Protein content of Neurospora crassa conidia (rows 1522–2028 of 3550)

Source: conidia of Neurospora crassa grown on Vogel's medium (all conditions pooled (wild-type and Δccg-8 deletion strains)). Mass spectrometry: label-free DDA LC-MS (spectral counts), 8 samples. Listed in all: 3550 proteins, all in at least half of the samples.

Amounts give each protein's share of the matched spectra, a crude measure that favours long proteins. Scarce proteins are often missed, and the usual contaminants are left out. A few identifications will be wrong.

- NCU07757 – Transcription initiation factor TFIID complex 60 kDa subunit	200 ppm
- NCU08037 – Uncharacterized protein	200 ppm
- NCU08678 – Translation machinery-associated protein 20	200 ppm
- mrpl1 – Large ribosomal subunit protein uL1m	200 ppm
- lap1 – Leucine aminopeptidase 1	200 ppm
- NCU02978 – Actin cytoskeleton-regulatory complex protein SLA1	200 ppm
- NCU03368 – HMA domain-containing protein	200 ppm
- vps10 – Vacuolar protein sorting/targeting protein 10	200 ppm
- NCU01146 – Signal sequence receptor alpha chain	200 ppm
- NCU06844 – Uncharacterized protein	200 ppm
- NCU02113 – Ubiquitin carrier protein UBC2	200 ppm
- NCU11251 – Pre-mRNA splicing factor, variant	200 ppm
- NCU08952 – Translation initiation factor eIF2B subunit beta	200 ppm
- cse-1 – Neuronal calcium sensor 1	200 ppm
- NCU03084 – Inosine-uridine preferring nucleoside hydrolase	200 ppm
- NCU05983 – 3,4-dihydroxy-2-butanone 4-phosphate synthase	200 ppm
- NCU01922 – S-adenosyl-L-methionine-dependent methyltransferase	200 ppm
- NCU00389 – Developmentally regulated GTP-binding protein 1	200 ppm
- NCU08324 – Protein HGH1 homolog	200 ppm
- NCU01218 – Chalcone isomerase domain-containing protein	200 ppm
- ham-3 – Striatin Pro11	200 ppm
- ckb-1 – Casein kinase II subunit beta-1	200 ppm
- NCU06107 – Bola-like protein	200 ppm
- NCU04481 – Mitochondrial ATPase	200 ppm
- rcm-1 – RCM-1	200 ppm
- al-1 – Phytoene desaturase	200 ppm
- NCU08518 – RRM domain-containing protein	200 ppm
- NCU09317 – mRNA export factor mex67	200 ppm
- NCU08070 – NAD(P)H-hydrate epimerase	200 ppm
- NCU04588 – Uncharacterized protein	200 ppm
- cox-6 – Cytochrome c oxidase subunit 6, mitochondrial	200 ppm
- arp-5 – Chromatin remodeling complex subunit	200 ppm
- NCU03860 – mRNA stability protein	200 ppm
- NCU16653 – Uncharacterized protein	200 ppm
- NCU02941 – RraA-like protein	200 ppm
- NCU05264 – Pyrimidine 5'-nucleotidase	200 ppm
- NCU00519 – Ribulose-phosphate 3-epimerase	200 ppm
- NCU03332 – 3-oxoacyl-(Acyl-carrier-protein) reductase	200 ppm
- NCU01486 – Elongator complex protein 1	200 ppm
- NCU08939 – Mannan polymerase II complex ANP1 subunit	200 ppm
- NCU08217 – Signal recognition particle receptor subunit beta	200 ppm
- NCU09319 – Sister chromatid separation protein	200 ppm
- rbg-5 – U3 small nucleolar RNA-associated protein 10	200 ppm
- NCU07773 – dTMP kinase	200 ppm
- NCU01454 – Mitochondrial hydrolase	200 ppm
- NCU07948 – Conidial surface nicotinamide adenine dinucleotide glycohydrolase	200 ppm
- NCU11050 – polynucleotide adenylyltransferase	200 ppm
- csn-3 – COP9 signalosome complex subunit 3	200 ppm
- NCU06989 – Senescence domain-containing protein	200 ppm
- NCU02687 – Activator 1 41 kDa subunit	200 ppm
- NCU02006 – Apopolysialoglycoprotein	200 ppm
- NCU03028 – Deubiquitination-protection protein dph1	200 ppm
- pbn1 – Protein pbn1	200 ppm
- NCU01855 – DUF427 domain-containing protein	200 ppm
- pcb-4 – Probable proteasome subunit beta type-4	200 ppm
- NCU06318 – RNA helicase	190 ppm
- NCU07923 – Tail specific protease domain-containing protein	190 ppm
- NCU04376 – Uncharacterized protein	190 ppm
- NCU01647 – GTP-binding protein ypt4	190 ppm
- NCU03296 – F1 ATPase assembly protein 11	190 ppm
- NCU09378 – DNA-directed RNA polymerase II polypeptide	190 ppm
- mig-8 – Pirin	190 ppm
- NCU08421 – Small-subunit processome Utp12 domain-containing protein	190 ppm
- NCU11248 – Dolichyl-diphosphooligosaccharide--protein glycosyltransferase subunit 2	190 ppm
- NCU00417 – Cell cycle control protein cwf14	190 ppm
- NCU10012 – Uncharacterized protein	190 ppm
- efr-3 – Protein efr-3	190 ppm
- pacc-1 – pH-response transcription factor pacc-1	190 ppm
- hpt-1 – Histidine phosphotransferase-1	190 ppm
- NCU03438 – Actin-related protein 2/3 complex subunit 5	190 ppm
- NCU04003 – ERP1 protein	190 ppm
- mrp-10 – Small ribosomal subunit protein uS10m	190 ppm
- NCU06058 – Amidohydrolase 2	190 ppm
- NCU08485 – WD repeat protein	190 ppm
- NCU01343 – Succinate dehydrogenase assembly factor 2, mitochondrial	190 ppm
- NCU00633 – N-acetyltransferase domain-containing protein	190 ppm
- NCU05551 – Cytochrome oxidase c assembly-domain-containing protein	190 ppm
- NCU06576 – Uncharacterized protein	190 ppm
- NCU09688 – AP-1 complex subunit mu	190 ppm
- NCU00518 – MGS207 protein	190 ppm
- NCU02256 – Exosome complex exonuclease Rrp6	190 ppm
- NCU11258 – NADH dehydrogenase [ubiquinone] 1 beta subcomplex subunit 9	190 ppm
- COQ3 – Ubiquinone biosynthesis O-methyltransferase, mitochondrial	190 ppm
- NCU03526 – Ubiquitin-activating enzyme E1 3	190 ppm
- NCU03634 – ABM domain-containing protein	190 ppm
- NCU01636 – Glutathione S-transferase kappa	190 ppm
- B23G1.100 – Arylacetonitrilase	190 ppm
- NCU03517 – Ski8	190 ppm
- NCU06559 – 3-hydroxyisobutyrate dehydrogenase	190 ppm
- pro-1 – Pyrroline-5-carboxylate reductase	190 ppm
- NCU04594 – 4-carboxymuconolactone decarboxylase	190 ppm
- naf-2 – Nucleosome assembly factor-2	190 ppm
- NCU06740 – NADH-ubiquinone reductase complex 1 MLRQ subunit	190 ppm
- NCU05881 – DUF500 and UBA/TS-N domain-containing protein	190 ppm
- NCU07159 – Proteinase T	190 ppm
- NCU11173 – Thiamine-phosphate pyrophosphorylase	190 ppm
- NCU04522 – Uncharacterized protein	190 ppm
- NCU10029 – peptide-methionine (S)-S-oxide reductase	190 ppm
- NCU08677 – Uncharacterized protein	190 ppm
- frh – FRQ-interacting RNA helicase	190 ppm
- NCU03713 – guanosine-diphosphatase	190 ppm
- exr-1 – 5'-3' exoribonuclease 2	190 ppm
- paa-3 – Protein cft1	190 ppm
- NCU11297 – Very-long-chain 3-oxoacyl-CoA reductase	190 ppm
- NCU00617 – Phosducin family protein	180 ppm
- NCU01991 – Myb-like domain-containing protein	180 ppm
- ro-1 – Dynein heavy chain, cytoplasmic	180 ppm
- NCU04431 – Endo-1,3(4)-beta-glucanase	180 ppm
- nuo13.4 – NADH dehydrogenase [ubiquinone] 1 alpha subcomplex subunit	180 ppm
- apg-3 – Autophagy-related protein 3	180 ppm
- NCU08385 – Protein phosphatase PP1 regulatory subunit sds22	180 ppm
- mdv1 – Mitochondrial division protein 1	180 ppm
- Pad-1 – RNA splicing factor Pad-1	180 ppm
- tim9 – Mitochondrial import inner membrane translocase subunit tim9	180 ppm
- alf1 – Tubulin-folding cofactor B	180 ppm
- NCU01327 – M protein repeat protein	180 ppm
- NCU08859 – Glc8 protein	180 ppm
- NCU09191 – Ribosome quality control complex subunit 2	180 ppm
- NCU03850 – Ureidoglycolate hydrolase	180 ppm
- crp-6 – Small ribosomal subunit protein eS27	180 ppm
- NCU06875 – Mog1p/PsbP-like protein	180 ppm
- NCU04009 – Exosome complex exonuclease Rrp4	180 ppm
- NCU03485 – Signal recognition particle sec65 subunit	180 ppm
- NCU07435 – Chitin biosynthesis protein CHS5	180 ppm
- NCU02633 – Nuclear mRNA splicing factor-associated protein	180 ppm
- NCU00260 – Oxidoreductase	180 ppm
- pcb-2 – proteasome endopeptidase complex	180 ppm
- NCU09182 – Stress responsive A/B barrel domain-containing protein	180 ppm
- NCU03291 – Double-strand-break repair protein rad21	180 ppm
- NCU03639 – Lipase	180 ppm
- NCU16888 – RanBD1 domain-containing protein	180 ppm
- NCU01331 – 13 kDa ribonucleoprotein-associated protein	180 ppm
- NCU09748 – Transcription initiation factor IIA subunit 2	180 ppm
- NCU05224 – Uridine kinase	180 ppm
- NCU07467 – LCCL domain-containing protein	180 ppm
- tcf-29 – General transcription and DNA repair factor IIH subunit tcf-29	180 ppm
- NCU02526 – Uncharacterized protein	180 ppm
- NCU03159 – Ribosomal RNA-processing protein 43	180 ppm
- mrp20 – Large ribosomal subunit protein uL23m	180 ppm
- NCU07655 – Nucleoporin NUP49/NSP49	180 ppm
- NCU04344 – Translation initiation factor eIF2B subunit alpha	180 ppm
- hse1 – Class E vacuolar protein-sorting machinery protein hse1	180 ppm
- NCU06268 – Probable vacuolar protein sorting-associated protein 16 homolog	180 ppm
- NCU04698 – Spermine/spermidine synthase	180 ppm
- NCU06353 – 5-formyltetrahydrofolate cyclo-ligase	180 ppm
- NCU03542 – Enoyl-CoA hydratase/isomerase	180 ppm
- NCU03486 – C3H1-type domain-containing protein	180 ppm
- kyn-2 – Kynureninase 2	180 ppm
- NCU02056 – Salicylaldehyde dehydrogenase	180 ppm
- NCU03307 – Tho complex subunit 7	180 ppm
- NCU02387 – Nuclear import and export protein Msn5	180 ppm
- NCU04237 – Phosphopantothenoylcysteine decarboxylase	180 ppm
- fmn1 – Riboflavin kinase	180 ppm
- vma-10 – V-type proton ATPase subunit G	180 ppm
- NCU02906 – Malic enzyme	170 ppm
- NCU04783 – EH domain binding protein epsin 2	170 ppm
- NCU07402 – Pyridoxal reductase	170 ppm
- rsm26 – Small ribosomal subunit protein mS42	170 ppm
- chit-1 – Chitinase-1	170 ppm
- B5K2.060 – FAS1 domain-containing protein NCU02579	170 ppm
- NCU01092 – 3-oxoacyl-(Acyl-carrier-protein) reductase	170 ppm
- NCU05619 – Uncharacterized protein	170 ppm
- NCU02623 – Mitochondrial hypoxia responsive domain-containing protein	170 ppm
- NCU01524 – Ribosome biogenesis protein BRX1	170 ppm
- NCU04845 – Phytanoyl-CoA dioxygenase	170 ppm
- qcr8 – Cytochrome b-c1 complex subunit 8	170 ppm
- NCU03799 – Pre-mRNA-processing protein 45	170 ppm
- NCU04007 – Nuclear pore complex subunit Nup133	170 ppm
- NCU08048 – L-2-hydroxyglutarate dehydrogenase, mitochondrial	170 ppm
- NCU01745 – SPX domain-containing protein	170 ppm
- NCU16844 – Cytochrome b-c1 complex subunit 10, mitochondrial	170 ppm
- NCU06968 – Endoplasmic reticulum protein	170 ppm
- NCU03591 – ATP-dependent bile acid permease	170 ppm
- acw-3 – Anchored cell wall protein 3	170 ppm
- mrp51 – Small ribosomal subunit protein bS1m	170 ppm
- vel – non-specific serine/threonine protein kinase	170 ppm
- NCU09611 – protein-ribulosamine 3-kinase	170 ppm
- NCU04610 – Oxysterol binding protein	170 ppm
- pex5 – Peroxisomal targeting signal receptor	170 ppm
- thr-5 – L-allo-threonine aldolase	170 ppm
- NCU08359 – Cytidine deaminase	170 ppm
- NCU09143 – ATP synthase subunit e, mitochondrial	170 ppm
- NCU04483 – fructose-bisphosphatase	170 ppm
- cys-16 – Cystathionine gamma-lyase	170 ppm
- NCU06404 – GTP-binding protein	170 ppm
- B20D17.150 – Inosine triphosphate pyrophosphatase	170 ppm
- NCU02116 – Metallo-beta-lactamase	170 ppm
- NCU06254 – 2'-phosphotransferase	170 ppm
- NCU05387 – Hydrolase	170 ppm
- NCU06541 – Alpha-1,2 mannosyltransferase KTR1	170 ppm
- pkac-1 – cAMP-dependent protein kinase type 3	170 ppm
- G17A4.170 – NADH-ubiquinone oxidoreductase 19.3 kDa subunit, mitochondrial	170 ppm
- PSD1 – Phosphatidylserine decarboxylase proenzyme 1, mitochondrial	170 ppm
- gch-1 – GTP cyclohydrolase 1	170 ppm
- stk-24 – Protein-serine/threonine kinase	170 ppm
- NCU16822 – Inhibitor I9 domain-containing protein	170 ppm
- fyv4 – Small ribosomal subunit protein mS41	170 ppm
- NCU00072 – Uncharacterized protein	170 ppm
- NCU09526 – DUF676 domain-containing protein	170 ppm
- NCU05194 – DNA replication licensing factor MCM6	170 ppm
- NCU02329 – DUF1993 domain-containing protein	170 ppm
- NCU03661 – GTPase-activating protein GYP7	170 ppm
- mrpl8 – Large ribosomal subunit protein bL17m	170 ppm
- NCU02152 – RRM domain-containing protein	170 ppm
- NCU09594 – serine--tRNA ligase	170 ppm
- cyp-10 – Peptidyl-prolyl cis-trans isomerase-like 3	170 ppm
- NCU00105 – 60S ribosome subunit biogenesis protein NIP7	170 ppm
- NCU02544 – ABC transporter	170 ppm
- NCU04197 – CipC protein	170 ppm
- NCU01637 – U4/U6 small nuclear ribonucleoprotein	170 ppm
- NCU07233 – WW domain-containing protein	170 ppm
- NCU01163 – GAF domain nucleotide-binding protein	170 ppm
- mtp-2 – Mitochondrial fission 1 protein	170 ppm
- un-4 – Mitochondrial import inner membrane translocase subunit tim16	170 ppm
- NCU02743 – Vacuolar protein sorting protein 26	170 ppm
- NCU09331 – HMF1	170 ppm
- NCU02604 – Uncharacterized protein	170 ppm
- gln-1 – Glutamine synthetase	170 ppm
- NCU10400 – Phospholipase	170 ppm
- mrps8 – Small ribosomal subunit protein uS8m	170 ppm
- NCU00965 – Signal peptidase complex subunit 2	170 ppm
- NCU08827 – SRP54-type proteins GTP-binding domain-containing protein	160 ppm
- NCU01500 – Nicotinamide riboside kinase 1	160 ppm
- NCU05251 – DNA-directed RNA polymerase subunit	160 ppm
- NCU04648 – Glutamine-dependent NAD(+) synthetase	160 ppm
- NCU07466 – Cystathionine beta-synthase	160 ppm
- NCU07299 – Splicing factor 3a subunit 2	160 ppm
- NCU11348 – NADH dehydrogenase [ubiquinone] 1 beta subcomplex subunit 7	160 ppm
- NCU09283 – Acetyltransferase	160 ppm
- NCU02424 – DnaJ and TPR domain-containing protein	160 ppm
- aab-1 – CCAAT-binding transcription factor subunit AAB-1	160 ppm
- NCU01779 – HIRA-interacting protein 5	160 ppm
- NCU06505 – Glucanase B	160 ppm
- NCU03607 – Threonine dehydratase catabolic	160 ppm
- xyk-1 – Xylulose kinase	160 ppm
- NCU01822 – Vacuolar protein sorting-associated protein 29	160 ppm
- NCU16947 – Phosphatidate phosphatase APP1 catalytic domain-containing protein	160 ppm
- NCU08999 – BHLH domain-containing protein	160 ppm
- NCU11287 – AB hydrolase-1 domain-containing protein	160 ppm
- 93G11.130 – Probable methionine--tRNA ligase, mitochondrial	160 ppm
- NCU04213 – Progesterone binding protein	160 ppm
- NCU01997 – ABC transporter	160 ppm
- NCU04837 – Mitochondrial 2-oxodicarboxylate carrier 1	160 ppm
- NCU07904 – Short chain dehydrogenase/reductase	160 ppm
- NCU01364 – Oxidoreductase	160 ppm
- NCU07173 – ADP-ribosylation factor 6	160 ppm
- NCU10258 – Transcription factor	160 ppm
- NCU02550 – Alpha-galactosidase	160 ppm
- NCU03355 – Calpain-5	160 ppm
- NCU00451 – S-adenosyl-L-methionine-dependent methyltransferase	160 ppm
- NCU03315 – RNA polymerase-associated protein LEO1	160 ppm
- NCU07690 – Methylenetetrahydrofolate reductase 1	160 ppm
- NCU01178 – 6-phosphofructo-2-kinase/fructose-2, 6-bisphosphatase	160 ppm
- NCU08190 – Lanthionine synthetase C family protein	160 ppm
- dapB – Probable dipeptidyl-aminopeptidase B	160 ppm
- NCU07967 – Uncharacterized protein	160 ppm
- NCU02560 – Clavaminate synthase-like protein	160 ppm
- NCU03543 – Autophagy-related protein 27	160 ppm
- NCU06348 – Inositol-1-monophosphatase	160 ppm
- NCU10053 – thymidylate synthase	160 ppm
- NCU02899 – Maintenance of telomere capping protein 1	160 ppm
- tom22 – Mitochondrial import receptor subunit tom22	160 ppm
- NCU00469 – Alpha-tubulin suppressor protein Aats1	160 ppm
- NCU02269 – Mitochondrial carnitine/acylcarnitine carrier protein	160 ppm
- NCU04243 – U3 small nucleolar ribonucleoprotein protein IMP4	160 ppm
- hh3 – Histone H3	160 ppm
- NCU04910 – S-adenosyl-L-methionine-dependent methyltransferase	160 ppm
- NCU09097 – Helicase-like protein	160 ppm
- NCU01989 – Outer spore wall protein RRT8	160 ppm
- NCU16652 – Filamentation protein	160 ppm
- NCU06776 – Nuclear envelope protein	160 ppm
- NCU06977 – DUF1774-domain-containing protein	160 ppm
- NCU04073 – General negative regulator of transcription subunit 4	160 ppm
- yaf9 – Protein AF-9 homolog	160 ppm
- NCU10777 – GMF family protein	160 ppm
- rpa-3 – Replication protein A-3	160 ppm
- NCU08024 – Mannan polymerase II complex ANP1 subunit	160 ppm
- NCU03367 – Nulp1-pending protein	160 ppm
- NCU08703 – Inorganic pyrophosphatase	160 ppm
- NCU06485 – RNA polymerase I associated factor, A49-like protein	150 ppm
- NCU02107 – AMP-binding enzyme	150 ppm
- NCU04651 – ER membrane protein complex subunit 2	150 ppm
- NCU03018 – Small nucleolar ribonucleoprotein complex subunit	150 ppm
- hpo – Heterochromatin protein 1	150 ppm
- NCU11324 – PX domain-containing protein	150 ppm
- NCU02271 – YagE family protein	150 ppm
- NCU09382 – TPR domain-containing protein	150 ppm
- cmd-1 – Calmodulin	150 ppm
- NCU06301 – CENP-V/GFA domain-containing protein	150 ppm
- NCU03047 – Transcription initiation factor IIF subunit beta	150 ppm
- NCU02376 – Metallo-beta-lactamase domain-containing protein	150 ppm
- NCU04493 – Yeast cell wall synthesis Kre9/Knh1-like N-terminal domain-containing protein	150 ppm
- NCU06333 – Translocation protein SEC62	150 ppm
- mrpl24 – Large ribosomal subunit protein bL28m	150 ppm
- gh18-7 – chitinase	150 ppm
- prk-2 – Protein kinase Yak1	150 ppm
- NCU00513 – Phosphotransferase enzyme family domain-containing protein	150 ppm
- NCU09420 – Hsp20-like protein	150 ppm
- NCU09575 – Carboxylic ester hydrolase	150 ppm
- NCU09432 – SNARE-dependent exocytosis protein	150 ppm
- NCU04700 – Uncharacterized protein	150 ppm
- NCU03793 – HypA protein	150 ppm
- NCU08960 – 60S acidic ribosomal protein P1	150 ppm
- NCU04022 – C2H2 finger domain-containing protein	150 ppm
- NCU02156 – DsDNA-binding protein PDCD5	150 ppm
- NCU07585 – precorrin-2 dehydrogenase	150 ppm
- NCU04541 – SNF7 family protein	150 ppm
- mia-40 – Mitochondrial intermembrane space import and assembly protein 40	150 ppm
- spe-2 – adenosylmethionine decarboxylase	150 ppm
- NCU05076 – Uncharacterized protein	150 ppm
- tim54 – Mitochondrial import inner membrane translocase subunit tim54	150 ppm
- NCU01904 – 2-deoxy-D-gluconate 3-dehydrogenase	150 ppm
- mrp4 – Small ribosomal subunit protein uS2m	150 ppm
- NCU01633 – Hexose transporter HXT13	150 ppm
- NCU04507 – GPN-loop GTPase	150 ppm
- NCU02716 – Pre-mRNA splicing factor	150 ppm
- mrps28 – Small ribosomal subunit protein uS15m	150 ppm
- NCU09352 – Far upstream element-binding protein 2	150 ppm
- NCU05490 – Uncharacterized protein	150 ppm
- ntf2 – Nuclear transport factor 2	150 ppm
- NCU00132 – CENP-V/GFA domain-containing protein	150 ppm
- NCU02233 – Glycosyl hydrolase	150 ppm
- NCU07865 – THO complex subunit Tho1	150 ppm
- NCU01399 – Short chain dehydrogenase/reductase family protein	150 ppm
- NCU07808 – ABM domain-containing protein	150 ppm
- NCU06647 – Enoyl-CoA hydratase/isomerase	150 ppm
- NCU01257 – Uncharacterized protein	150 ppm
- NCU08167 – Aerobactin siderophore biosynthesis protein iucB	150 ppm
- mrpl4 – Large ribosomal subunit protein uL29m	150 ppm
- NCU02090 – adenine phosphoribosyltransferase	150 ppm
- 9G6.250 – Vacuolar membrane protease	150 ppm
- NCU03064 – RSC complex subunit Rsc7, variant	150 ppm
- NCU04850 – Exo-beta-1,3-glucanase	150 ppm
- yop-1 – Protein yop-1	150 ppm
- NCU00299 – Peroxisomal D3,D2-enoyl-CoA isomerase	150 ppm
- LSM1 – U6 snRNA-associated Sm-like protein LSm1	150 ppm
- rsm7 – Small ribosomal subunit protein uS7m	150 ppm
- NCU02538 – Coatomer subunit zeta	150 ppm
- mrpl19 – Large ribosomal subunit protein uL11m	150 ppm
- NCU05841 – UMTA	150 ppm
- NCU04130 – Acylase ACY 1	150 ppm
- ras-1 – Protein ras-1	150 ppm
- NCU07626 – Gluconokinase	150 ppm
- stk-25 – ABC1 protein	150 ppm
- NCU00665 – Ser/Thr protein phosphatase	150 ppm
- pdx-2 – glutaminase	150 ppm
- msp-7 – Pre-mRNA-splicing factor isy1	150 ppm
- NCU05534 – Uncharacterized protein	150 ppm
- NCU01795 – Zinc finger containing protein	150 ppm
- NCU02218 – N-acetyltransferase B complex non catalytic subunit	150 ppm
- erv-1 – Endoplasmic reticulum vesicle protein 25	150 ppm
- pod-5 – Polarity defective-5	150 ppm
- los1 – Exportin-T	150 ppm
- mrpl6 – Large ribosomal subunit protein uL6m	150 ppm
- rps-26 – Small ribosomal subunit protein eS26	150 ppm
- NCU01966 – Ribosomal protein L37	140 ppm
- NCU05685 – MYB DNA-binding domain-containing protein	140 ppm
- NCU03754 – Telomeric single stranded DNA binding POT1/Cdc13 domain-containing protein	140 ppm
- NCU10467 – Replication factor C subunit 4	140 ppm
- NCU01969 – Thioredoxin domain-containing protein	140 ppm
- tma-22 – Translation machinery-associated protein 22	140 ppm
- NCU02477 – Ribosome biogenesis protein Sqt1	140 ppm
- NCU01060 – Uncharacterized protein	140 ppm
- NCU08053 – ADF-H domain-containing protein	140 ppm
- NCU06615 – CoA-binding domain-containing protein	140 ppm
- NCU02007 – Iron-sulfur cluster biosynthesis protein Isd11	140 ppm
- csn-2 – COP9 signalosome complex subunit 2	140 ppm
- cia30 – Complex I intermediate-associated protein 30, mitochondrial	140 ppm
- cox-4 – Cytochrome c oxidase subunit 4, mitochondrial	140 ppm
- NCU09121 – Vacuolar sorting protein	140 ppm
- uvs-5 – GTPase FZO1	140 ppm
- NCU06780 – tRNA (Uracil-5-)-methyltransferase	140 ppm
- NCU08720 – AA1-like domain-containing protein	140 ppm
- NCU09535 – FAD dependent oxidoreductase domain-containing protein	140 ppm
- NCU03717 – Translation initiation factor 4E	140 ppm
- NCU05608 – Serine/threonine-protein kinase TOR	140 ppm
- acu-17 – Succinate dehydrogenase assembly factor 3, mitochondrial	140 ppm
- NCU03062 – Formin binding protein	140 ppm
- NCU02016 – Uncharacterized protein	140 ppm
- NCU01585 – Ubiquitin-like domain-containing protein	140 ppm
- NCU09545 – Methylenetetrahydrofolate reductase 2	140 ppm
- NCU06597 – Uncharacterized protein	140 ppm
- NCU05971 – Xaa-Pro aminopeptidase	140 ppm
- cyp-6 – Peptidyl-prolyl cis-trans isomerase-like 4	140 ppm
- NCU06029 – Pantetheine-phosphate adenylyltransferase family protein	140 ppm
- nuo-10.5 – NADH-ubiquinone oxidoreductase 10.5 kDa subunit	140 ppm
- NCU06915 – Uncharacterized protein	140 ppm
- gst-4 – Glutathione S-transferase-4	140 ppm
- gna-3 – Guanine nucleotide-binding protein alpha-3 subunit	140 ppm
- NCU00693 – Ribosomal RNA-processing protein 40	140 ppm
- pan-1 – Actin cytoskeleton-regulatory complex protein pan-1	140 ppm
- NCU03637 – CAAX prenyl protease	140 ppm
- NCU06556 – Thioredoxin II	140 ppm
- NCU07672 – CUE domain-containing protein	140 ppm
- NCU01398 – Thiol methyltransferase	140 ppm
- mrpl36 – Large ribosomal subunit protein bL31m	140 ppm
- NCU04642 – Adenosine deaminase	140 ppm
- NCU04513 – Ubiquitin conjugating enzyme Ubc14	140 ppm
- eat-5 – Cytochrome c oxidase subunit 13, mitochondrial	140 ppm
- NCU00435 – SNF7 family protein	140 ppm
- NCU10477 – Ubiquitin-conjugating enzyme E2	140 ppm
- NCU01501 – peptidyl-tRNA hydrolase	140 ppm
- nuo10.6 – NADH:ubiquinone oxidoreductase 10.6kD subunit	140 ppm
- NCU03892 – RSC complex subunit Rsc9	140 ppm
- tim13 – Mitochondrial import inner membrane translocase subunit tim13	140 ppm
- NCU01786 – ribose-phosphate diphosphokinase	140 ppm
- NCU06593 – MAP kinase activator	140 ppm
- erg-4 – Sterol 24-C-methyltransferase erg-4	140 ppm
- NCU02705 – F1F0 ATP synthase assembly protein Atp10	140 ppm
- NCU02729 – Transducin family protein	140 ppm
- NCU05645 – U1 snRNP splicing complex subunit	140 ppm
- mri-1 – Methylthioribose-1-phosphate isomerase	140 ppm
- NCU06748 – DUF1783-domain-containing protein	140 ppm
- gh18-5 – chitinase	140 ppm
- NCU06303 – Alcohol dehydrogenase	140 ppm
- mrpl16 – Large ribosomal subunit protein uL16m	140 ppm
- NCU10904 – Impact N-terminal domain-containing protein	140 ppm
- NCU03295 – 4-coumarate-CoA ligase 1	140 ppm
- NCU07921 – Uncharacterized protein	140 ppm
- NCU01436 – Questionable protein	140 ppm
- NCU07846 – C2H2-type domain-containing protein	140 ppm
- NAM9 – Small ribosomal subunit protein uS4m	140 ppm
- NCU01367 – Small nucleolar ribonucleoprotein complex subunit	140 ppm
- NCU01648 – Dolichyl-phosphate-mannose--protein mannosyltransferase	140 ppm
- cul-4 – Ubiquitin ligase subunit CulD	140 ppm
- NCU02162 – SURF1-like protein	140 ppm
- NCU03302 – 60S ribosomal protein L36	140 ppm
- NCU04898 – Cation-transporting ATPase 4	140 ppm
- NCU09513 – GTP-binding protein 1	140 ppm
- oxa-1 – Mitochondrial export translocase Oxa1	140 ppm
- NCU07011 – WD repeat containing protein 36	140 ppm
- NCU05683 – dihydroxy-acid dehydratase	140 ppm
- NCU01161 – Actin polymerization protein Bzz1	140 ppm
- rtg2 – Rtg2-like protein	130 ppm
- cax – Vacuolar calcium ion transporter	130 ppm
- ckb-2 – Casein kinase II subunit beta-2	130 ppm
- NCU03329 – Uncharacterized protein	130 ppm
- mig-10 – Short chain dehydrogenase/reductase, variant 3	130 ppm
- NCU03610 – NEDD8-conjugating enzyme UBC12	130 ppm
- NCU02495 – CwfJ domain-containing protein	130 ppm
- NCU09013 – UPF0047 domain-containing protein	130 ppm
- csn-1 – COP9 signalosome complex subunit 1	130 ppm
- mrpl10 – Large ribosomal subunit protein uL15m	130 ppm
- NCU08374 – Uncharacterized protein	130 ppm
- NCU01487 – Uncharacterized protein	130 ppm
- NCU17060 – DRAP deaminase	130 ppm
- NCU01675 – Ribosomal RNA-processing protein 12	130 ppm
- rsm25 – Small ribosomal subunit protein mS23	130 ppm
- nop9 – Nucleolar protein 9	130 ppm
- NCU04293 – Endoplasmic reticulum-Golgi intermediate compartment protein	130 ppm
- ncw-5 – Non-anchored cell wall protein 5	130 ppm
- NCU05452 – Splicing factor 3b	130 ppm
- yml6 – Large ribosomal subunit protein uL4m	130 ppm
- NCU01668 – Pre-rRNA processing protein	130 ppm
- NCU03579 – Pyridoxal phosphate homeostasis protein	130 ppm
- NCU05202 – Mitochondrial K+-H+ exchange-related-domain-containing protein	130 ppm
- NCU02264 – Prefoldin subunit 3, variant	130 ppm
- NCU11186 – NUDIX family hydrolase	130 ppm
- NCU01184 – Pre-mRNA splicing factor cwc2	130 ppm
- NCU07878 – RRM domain-containing protein	130 ppm
- NCU03631 – NTF2 domain-containing protein	130 ppm
- LSM4 – U6 snRNA-associated Sm-like protein LSm4	130 ppm
- NCU17240 – rRNA adenine N(6)-methyltransferase	130 ppm
- 80A10.210 – Putative RNA polymerase II transcriptional coactivator	130 ppm
- NCU04909 – S-adenosyl-L-methionine-dependent methyltransferase	130 ppm
- NCU05285 – C2H2 transcription factor RfeC	130 ppm
- B14D6.460 – Replication factor C subunit 5	130 ppm
- NCU04276 – Uncharacterized protein	130 ppm
- NCU06342 – Phospholipase	130 ppm
- rib-5 – Riboflavin synthase	130 ppm
- NCU02753 – WD repeat-containing protein	130 ppm
- lpl – Lysophospholipase	130 ppm
- NCU02706 – Golgi SNAP receptor complex member 1	130 ppm
- NCU02532 – NEDD8-activating enzyme E1 catalytic subunit	130 ppm
- NCU00968 – SIL1	130 ppm
- gnn – Glycogenin	130 ppm
- stu-1 – Protein stu-1	130 ppm
- nop-16 – Nucleolar protein 16	130 ppm
- 9G6.310 – Probable protein transport protein Sec61 subunit gamma	130 ppm
- trm5 – tRNA (guanine(37)-N(1))-methyltransferase	130 ppm
- thi-4 – Thiamine-4	130 ppm
- NCU07658 – Protein transporter sec72	130 ppm
- NCU01503 – Pre-rRNA processing protein Tsr1	130 ppm
- NCU07927 – Mitochondrial carrier protein	130 ppm
- NCU04904 – S-adenosyl-L-methionine-dependent methyltransferase	130 ppm
- nuo9.5 – NADH-ubiquinone oxidoreductase 9.5 kDa subunit	130 ppm
- mrpl15 – Large ribosomal subunit protein mL57	130 ppm
- NCU15835 – Extragenic suppressor of kinetochore protein 1	130 ppm
- NCU00335 – Pre-mRNA-splicing factor cwc15	130 ppm
- NCU09089 – 40S ribosomal protein S30	130 ppm
- NCU06429 – Alpha-actinin	130 ppm
- NCU03624 – Mmc1 C-terminal domain-containing protein	130 ppm
- NCU08064 – Meiotically up-regulated 190 protein	130 ppm
- NCU00080 – DUF1295 domain-containing protein	130 ppm
- mrp-9 – Small ribosomal subunit protein uS9m	130 ppm
- rcf1 – Respiratory supercomplex factor 1, mitochondrial	130 ppm
- NCU00598 – Thioredoxin	130 ppm
- NCU04535 – Spindle pole body component	130 ppm
- NCU04482 – Ecp2 effector protein domain-containing protein	130 ppm
- NCU00799 – Homocysteine S-methyltransferase	130 ppm
- gel-5 – 1,3-beta-glucanosyltransferase	130 ppm
- asf-1 – Histone chaperone asf-1	130 ppm
- NCU09175 – GPI-anchored cell wall beta-1,3-endoglucanase EglC	130 ppm
- NCU07321 – Magnesium-dependent phosphatase	130 ppm
- NCU01512 – phenylalanine--tRNA ligase	130 ppm
- mrp49 – Large ribosomal subunit protein mL61	130 ppm
- NCU06354 – Small nuclear ribonucleoprotein E	130 ppm